# Rhodotorula toruloides INT6, Eukaryotic translation initiation factor 3 subunit E

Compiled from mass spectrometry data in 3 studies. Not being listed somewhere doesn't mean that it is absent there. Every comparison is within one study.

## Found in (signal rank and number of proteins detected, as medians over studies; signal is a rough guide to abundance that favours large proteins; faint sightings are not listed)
- cultured cells [rank 710 of 2800 (3 studies, 410 to 1300)]

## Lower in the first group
- 120 h stationary phase vs 48 h exponential phase [Rhodotorula toruloides cells grown on xylose in batch bioreactors]: 3-fold (n=3)
- 168 h late stationary phase vs 48 h exponential phase [Rhodotorula toruloides cells grown on xylose in batch bioreactors]: 2.9-fold (n=3)